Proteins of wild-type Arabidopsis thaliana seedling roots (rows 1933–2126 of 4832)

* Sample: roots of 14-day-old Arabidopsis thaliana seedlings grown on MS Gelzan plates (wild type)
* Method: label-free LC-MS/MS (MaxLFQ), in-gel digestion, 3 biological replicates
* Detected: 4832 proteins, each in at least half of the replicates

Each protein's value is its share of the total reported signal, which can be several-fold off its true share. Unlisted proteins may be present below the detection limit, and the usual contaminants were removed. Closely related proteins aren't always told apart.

1933. SRK2A Serine/threonine-protein kinase SRK2A [P43291]; 66 ppm
1934. At1g07360 Zinc finger CCCH domain-containing protein 4 [Q9LNV5]; 66 ppm
1935. QUA3 Probable pectin methyltransferase QUA3 [Q93W95]; 66 ppm
1936. CCD1 Carotenoid 9,10(9',10')-cleavage dioxygenase 1 [O65572]; 66 ppm
1937. RPS29A Small ribosomal subunit protein uS14z/uS14y/uS14x [Q680P8]; 66 ppm
1938. HSP70-2 Heat shock 70 kDa protein 2 [P22954]; 66 ppm
1939. At3g50520 Phosphoglycerate mutase-like protein 4 [Q9SCS3]; 66 ppm
1940. UREG Urease accessory protein G [O64700]; 66 ppm
1941. At1g42440 At1g42440/F7F22_7 [AT1G42440]; 66 ppm
1942. At1g60070 AP-1 complex subunit gamma-2 [Q9ZUI6]; 66 ppm
1943. CYN Cyanate hydratase [O22683]; 66 ppm
1944. At4g16180 Uncharacterized protein [AT4G16180]; 66 ppm
1945. At5g01010 Uncharacterized protein At5g01010 [AT5G01010]; 66 ppm
1946. CEL1 Endoglucanase 8 [Q9CAC1]; 66 ppm
1947. VCL1 Protein VACUOLELESS1 [Q93VQ0]; 66 ppm
1948. BTF3 Basic transcription factor 3 [Q9SMW7]; 66 ppm
1949. CAD1 Probable cinnamyl alcohol dehydrogenase 1 [Q9CAI3]; 66 ppm
1950. IMPA1 Importin subunit alpha-1 [Q96321]; 66 ppm
1951. At2g43590 Endochitinase At2g43590 [O24658]; 65 ppm
1952. DHQS 3-dehydroquinate synthase, chloroplastic [Q8VYV7]; 65 ppm
1953. ASMT Acetylserotonin O-methyltransferase [Q9T003]; 65 ppm
1954. CYP86A1 Cytochrome P450 86A1 [P48422]; 65 ppm
1955. PYR1 Abscisic acid receptor PYR1 [O49686]; 65 ppm
1956. SE Serrate RNA effector molecule [Q9ZVD0]; 65 ppm
1957. TDX TPR repeat-containing thioredoxin TDX [Q8VWG7]; 65 ppm
1958. ERD14 Dehydrin ERD14 [P42763]; 65 ppm
1959. PUR7 Phosphoribosylaminoimidazole-succinocarboxamide synthase, chloroplastic [P38025]; 65 ppm
1960. SBT4.14 Subtilisin-like protease SBT4.14 [Q9LLL8]; 65 ppm
1961. ALDH5F1 Succinate-semialdehyde dehydrogenase, mitochondrial [Q9SAK4]; 65 ppm
1962. RAE1 Protein RAE1 [Q38942]; 65 ppm
1963. At4g09670 Uncharacterized oxidoreductase At4g09670 [Q9SZ83]; 65 ppm
1964. XCP1 Cysteine protease XCP1 [O65493]; 65 ppm
1965. At2g42710 Uncharacterized protein At2g42710 [AT2G42710]; 65 ppm
1966. At2g19940 Probable N-acetyl-gamma-glutamyl-phosphate reductase, chloroplastic [Q93Z70]; 65 ppm
1967. ATEXO70H7 exocyst subunit exo70 family protein H7 [AT5G59730]; 65 ppm
1968. CUL3A Cullin-3A [Q9ZVH4]; 65 ppm
1969. JAR1 Jasmonoyl--L-amino acid synthetase JAR1 [Q9SKE2]; 65 ppm
1970. RAD23C Ubiquitin receptor RAD23c [Q84L31]; 65 ppm
1971. ARL8B ADP-ribosylation factor-like protein 8b [Q93Y31]; 64 ppm
1972. At4g17830 Acetylornithine deacetylase [Q9C5C4]; 64 ppm
1973. UGT80A2 Sterol 3-beta-glucosyltransferase UGT80A2 [Q9M8Z7]; 64 ppm
1974. At1g79990 Coatomer subunit beta'-1 [Q9CAA0]; 64 ppm
1975. At1g23280 Protein MAK16 homolog [AT1G23280]; 64 ppm
1976. CPK32 Calcium-dependent protein kinase 32 [Q6NLQ6]; 64 ppm
1977. At5g17530 phosphoglucomutase (alpha-D-glucose-1,6-bisphosphate-dependent) [AT5G17530]; 64 ppm
1978. At5g06360 Ribosome biogenesis protein NSA2 homolog [AT5G06360]; 64 ppm
1979. SPP2 Probable sucrose-phosphatase 2 [Q9SJ66]; 64 ppm
1980. At5g23890 AT5G23890 protein [AT5G23890]; 64 ppm
1981. COR47 Dehydrin COR47 [P31168]; 64 ppm
1982. HEN2 DExH-box ATP-dependent RNA helicase DExH10 [Q9ZVW2]; 64 ppm
1983. CARK1 Receptor-like cytoplasmic kinase 1 [Q9LUT0]; 64 ppm
1984. CESA3 Cellulose synthase A catalytic subunit 3 [UDP-forming] [Q941L0]; 64 ppm
1985. QPT Nicotinate-nucleotide pyrophosphorylase [carboxylating], chloroplastic [Q9ZU32]; 64 ppm
1986. CASP1 Casparian strip membrane protein 1 [Q9SIH4]; 64 ppm
1987. At5g15320 ATP synthase E chain [AT5G15320]; 64 ppm
1988. CYP72A14 Cytochrome P450 72A14 [Q9LUC6]; 64 ppm
1989. At1g21370 (thale cress) hypothetical protein [AT1G21370]; 64 ppm
1990. At2g19680 Copia-like retroelement pol polyprotein [AT2G19680]; 64 ppm
1991. At5g16450 Putative 4-hydroxy-4-methyl-2-oxoglutarate aldolase 2 [Q9FFE0]; 64 ppm
1992. AAO2 Indole-3-acetaldehyde oxidase [Q7G192]; 64 ppm
1993. GPT1 Glucose-6-phosphate/phosphate translocator 1, chloroplastic [Q9M5A9]; 64 ppm
1994. TRS130 Trafficking protein particle complex II-specific subunit 130 homolog [F4K0C4]; 63 ppm
1995. TIM44-2 Mitochondrial import inner membrane translocase subunit TIM44-2 [Q5XF06]; 63 ppm
1996. CPX1 Coproporphyrinogen-III oxidase 1, chloroplastic [Q9LR75]; 63 ppm
1997. At1g02080 Uncharacterized protein At1g02080 [AT1G02080]; 63 ppm
1998. At3g59480 Probable fructokinase-4 [Q9M1B9]; 63 ppm
1999. GSDA Guanosine deaminase [Q94BU8]; 63 ppm
2000. At5g58110 AT5g58110/k21l19_90 [AT5G58110]; 63 ppm
2001. BSL1 Serine/threonine-protein phosphatase BSL1 [Q8L7U5]; 63 ppm
2002. At1g78830 EP1-like glycoprotein 2 [Q9ZVA2]; 63 ppm
2003. At5g58490 NAD-dependent epimerase/dehydratase domain-containing protein [AT5G58490]; 63 ppm
2004. MSI2 WD-40 repeat-containing protein MSI2 [O22468]; 63 ppm
2005. IGMT4 Indole glucosinolate O-methyltransferase 4 [Q9LPU8]; 63 ppm
2006. ERF1-1 Eukaryotic peptide chain release factor subunit 1-1 [Q39097]; 63 ppm
2007. RPL15 Large ribosomal subunit protein uL15c [P25873]; 63 ppm
2008. PR9 Pathogenesis related 9 [AT1G05240.1]; 63 ppm
2009. PSBS Photosystem II 22 kDa protein, chloroplastic [Q9XF91]; 63 ppm
2010. IMPA4 Importin subunit alpha-4 [O80480]; 63 ppm
2011. COG2 Conserved oligomeric Golgi complex subunit 2 [F4JRR1]; 63 ppm
2012. At5g19485 Translation initiation factor eIF2B subunit gamma [AT5G19485]; 63 ppm
2013. CLPC2 Chaperone protein ClpC2, chloroplastic [Q9SXJ7]; 63 ppm
2014. At5g08420 KRR1 small subunit processome component [AT5G08420]; 63 ppm
2015. At5g64030 Probable methyltransferase PMT26 [Q8L7V3]; 62 ppm
2016. At3g28720 (thale cress) hypothetical protein [AT3G28720]; 62 ppm
2017. GAUT1 Polygalacturonate 4-alpha-galacturonosyltransferase [Q9LE59]; 62 ppm
2018. At4g39150 AT4g39150/T22F8_50 [AT4G39150]; 62 ppm
2019. CIPK26 CBL-interacting serine/threonine-protein kinase 26 [Q84VQ3]; 62 ppm
2020. At1g47840 Hexokinase-like 1 protein [Q9FZG4]; 62 ppm
2021. PP2A5 Serine/threonine-protein phosphatase PP2A-5 catalytic subunit [O04951]; 62 ppm
2022. RPI3 Probable ribose-5-phosphate isomerase 3, chloroplastic [Q9S726]; 62 ppm
2023. At5g53140 Probable protein phosphatase 2C 76 [Q94AT1]; 62 ppm
2024. TTL Uric acid degradation bifunctional protein TTL [Q9LVM5]; 62 ppm
2025. TPS5 Alpha,alpha-trehalose-phosphate synthase [UDP-forming] 5 [O23617]; 62 ppm
2026. PI4KA1 Phosphatidylinositol 4-kinase alpha 1 [Q9SXA1]; 62 ppm
2027. CPEFG Elongation factor G, chloroplastic [Q9SI75]; 62 ppm
2028. CYSD2 Bifunctional L-3-cyanoalanine synthase/cysteine synthase D2 [Q9SXS7]; 62 ppm
2029. VPS26A Vacuolar protein sorting-associated protein 26A [Q9FJD0]; 62 ppm
2030. CRWN1 Protein CROWDED NUCLEI 1 [F4HRT5]; 62 ppm
2031. ENO3 Cytosolic enolase 3 [Q9ZW34]; 62 ppm
2032. At3g53970 Probable proteasome inhibitor [Q9M330]; 62 ppm
2033. TRAPPC3 [AT5G54750]; 62 ppm
2034. CWINV6 Beta-fructofuranosidase, insoluble isoenzyme CWINV6 [Q8W4S6]; 62 ppm
2035. RPS25B Small ribosomal subunit protein eS25y [Q9SIK2]; 62 ppm
2036. ATJ2 Chaperone protein dnaJ 2 [P42825]; 62 ppm
2037. LACS7 Long chain acyl-CoA synthetase 7, peroxisomal [Q8LKS5]; 62 ppm
2038. RH29 Putative DEAD-box ATP-dependent RNA helicase 29 [O49289]; 62 ppm
2039. MPK6 Mitogen-activated protein kinase 6 [Q39026]; 62 ppm
2040. LSG1-2 GTPase LSG1-2 [Q9SJF1]; 62 ppm
2041. MSSP1 Monosaccharide-sensing protein 1 [Q96290]; 61 ppm
2042. At4g28450 DDB1- and CUL4-associated factor 13 [AT4G28450]; 61 ppm
2043. NTRC NADPH-dependent thioredoxin reductase 3 [O22229]; 61 ppm
2044. SUS3 Sucrose synthase 3 [Q9M111]; 61 ppm
2045. ADT2 Arogenate dehydratase/prephenate dehydratase 2, chloroplastic [Q9SSE7]; 61 ppm
2046. ACA2 Calcium-transporting ATPase 2, plasma membrane-type [O81108]; 61 ppm
2047. At2g26780 ARM repeat superfamily protein [AT2G26780]; 61 ppm
2048. At5g04420 Acyl-CoA-binding domain-containing protein [AT5G04420]; 61 ppm
2049. At3g01520 Universal stress protein A-like protein [Q8LGG8]; 61 ppm
2050. AK1 Aspartokinase 1, chloroplastic [Q9LYU8]; 61 ppm
2051. LPAT2 1-acyl-sn-glycerol-3-phosphate acyltransferase 2 [Q8LG50]; 61 ppm
2052. CIP1 COP1-interactive protein 1 [F4JZY1]; 61 ppm
2053. EXPA15 Expansin-A15 [O80622]; 61 ppm
2054. At5g02050 At5g02050 [AT5G02050]; 61 ppm
2055. At1g67350 At1g67350 [AT1G67350]; 61 ppm
2056. UGT79B8 UDP-glycosyltransferase 79B8 [O81010]; 61 ppm
2057. At5g12950 Proline-tRNA ligase (DUF1680) [AT5G12950]; 60 ppm
2058. MTPA2 Metal tolerance protein A2 [Q9LXS1]; 60 ppm
2059. XTH7 Probable xyloglucan endotransglucosylase/hydrolase protein 7 [Q8LER3]; 60 ppm
2060. ACA11 Putative calcium-transporting ATPase 11, plasma membrane-type [Q9M2L4]; 60 ppm
2061. UGT78D2 Flavonol 3-O-glucosyltransferase [Q9LFJ8]; 60 ppm
2062. FATA2 Oleoyl-acyl carrier protein thioesterase 2, chloroplastic [Q9SV64]; 60 ppm
2063. RPL6 Large ribosomal subunit protein uL6c [O23049]; 60 ppm
2064. ACT8 Actin-8 [Q96293]; 60 ppm
2065. SAR1A Small COPII coat GTPase SAR1A [O04834]; 60 ppm
2066. PGLP2 Phosphoglycolate phosphatase 2 [Q8GWU0]; 60 ppm
2067. VPS39 Vacuolar sorting protein 39 [Q8L5Y0]; 60 ppm
2068. SAC9 Probable phosphoinositide phosphatase SAC9 [Q7XZU0]; 60 ppm
2069. RANBP1B Ran-binding protein 1 homolog b [Q8RWG8]; 60 ppm
2070. NAP1;1 Nucleosome assembly protein 1;1 [Q9SZI2]; 60 ppm
2071. AGO4 Protein argonaute 4 [Q9ZVD5]; 60 ppm
2072. SMD1B Small nuclear ribonucleoprotein SmD1b [Q9SY09]; 60 ppm
2073. SDH4 Succinate dehydrogenase subunit 4, mitochondrial [Q941A0]; 60 ppm
2074. At3g52390 At3g52390 [AT3G52390]; 60 ppm
2075. ENGASE1 Cytosolic endo-beta-N-acetylglucosaminidase 1 [F4JZC2]; 60 ppm
2076. CLPP2 ATP-dependent Clp protease proteolytic subunit 2, mitochondrial [Q9FN42]; 60 ppm
2077. GPX2 Probable glutathione peroxidase 2 [O04922]; 60 ppm
2078. PRMT10 Protein arginine N-methyltransferase PRMT10 [Q9MAT5]; 60 ppm
2079. At1g78260 RNA-binding (RRM/RBD/RNP motifs) family protein [AT1G78260]; 60 ppm
2080. HISN4 Imidazole glycerol phosphate synthase hisHF, chloroplastic [Q9SZ30]; 59 ppm
2081. BOB1 Protein BOBBER 1 [Q9LV09]; 59 ppm
2082. At3g01590 glucose-6-phosphate 1-epimerase [AT3G01590]; 59 ppm
2083. At1g14650 Probable splicing factor 3A subunit 1 [Q8RXF1]; 59 ppm
2084. At1g18700 DNAJ heat shock N-terminal domain-containing protein [AT1G18700]; 59 ppm
2085. ERD7 Protein EARLY-RESPONSIVE TO DEHYDRATION 7, chloroplastic [O48832]; 59 ppm
2086. VIP1 Inositol hexakisphosphate and diphosphoinositol-pentakisphosphate kinase VIP1 [F4J8C6]; 59 ppm
2087. UGE1 Bifunctional UDP-glucose 4-epimerase and UDP-xylose 4-epimerase 1 [Q42605]; 59 ppm
2088. RGTA1 Geranylgeranyl transferase type-2 subunit alpha 1 [Q8VYB7]; 59 ppm
2089. ARF3 ADP-ribosylation factor 3 [P40940]; 59 ppm
2090. At5g06660 Calcium load-activated calcium channel [AT5G06660]; 59 ppm
2091. NSH3 Nucleoside hydrolase 3 [Q8RY23]; 59 ppm
2092. At2g39630 Nucleotide-diphospho-sugar transferases superfamily protein [AT2G39630]; 59 ppm
2093. RH20 DEAD-box ATP-dependent RNA helicase 20 [Q9C718]; 59 ppm
2094. DRP3B Dynamin-related protein 3B [Q8LFT2]; 59 ppm
2095. PAP27 Probable inactive purple acid phosphatase 27 [Q5MAU8]; 59 ppm
2096. At4g09520 Uncharacterized protein AT4g09520 [AT4G09520]; 58 ppm
2097. ATTI4 Defensin-like protein 196 [Q8RYE7]; 58 ppm
2098. MSI4 WD-40 repeat-containing protein MSI4 [O22607]; 58 ppm
2099. BGLU16 Beta-glucosidase 16 [Q9M1D0]; 58 ppm
2100. SUS6 Sucrose synthase 6 [Q9FX32]; 58 ppm
2101. At3g60340 Palmitoyl-protein thioesterase 1 [AT3G60340]; 58 ppm
2102. SEC15B Exocyst complex component SEC15B [F4JHH5]; 58 ppm
2103. GXM3 Glucuronoxylan 4-O-methyltransferase 3 [Q9LQ32]; 58 ppm
2104. IPK Isopentenyl phosphate kinase [Q8H1F7]; 58 ppm
2105. LPCAT1 Lysophospholipid acyltransferase 1 [F4IDU4]; 58 ppm
2106. LACS3 Long chain acyl-CoA synthetase 3 [Q9C7W4]; 58 ppm
2107. At5g56730 Zinc protease PQQL-like [Q9FJT9]; 58 ppm
2108. PPC2 Phosphoenolpyruvate carboxylase 2 [Q5GM68]; 58 ppm
2109. BGAL9 Beta-galactosidase 9 [Q9SCV3]; 58 ppm
2110. RPL3A Large ribosomal subunit protein uL3c [Q9SKX4]; 58 ppm
2111. ECA1 Calcium-transporting ATPase 1, endoplasmic reticulum-type [P92939]; 58 ppm
2112. HINT1 Adenylylsulfatase HINT1 [Q8GUN2]; 58 ppm
2113. At1g13190 F3F19.21 protein [AT1G13190]; 58 ppm
2114. VPS26B Vacuolar protein sorting-associated protein 26B [Q9T091]; 58 ppm
2115. At1g66430 Probable fructokinase-6, chloroplastic [Q9C524]; 57 ppm
2116. AT2G46890 Oxidoreductase; 57 ppm
2117. At1g47640 BOS complex subunit TMEM147 [AT1G47640]; 57 ppm
2118. AIR9 187-kDa microtubule-associated protein AIR9 [F4IIU4]; 57 ppm
2119. UBC13 Ubiquitin-conjugating enzyme E2 13 [Q42541]; 57 ppm
2120. At3g07140 GPI transamidase component Gpi16 subunit family protein [AT3G07140]; 57 ppm
2121. At4g00090 AT4g00090/F6N15_8 [AT4G00090]; 57 ppm
2122. At5g13360 Auxin-responsive GH3 family protein [AT5G13360]; 57 ppm
2123. TIP2-2 Probable aquaporin TIP2-2 [Q41975]; 57 ppm
2124. PANK2 Pantothenate kinase 2 [Q8L5Y9]; 57 ppm
2125. At5g62930 GDSL esterase/lipase At5g62930 [Q9FM04]; 57 ppm
2126. GLB1 Nitrogen regulatory protein P-II homolog [Q9ZST4]; 57 ppm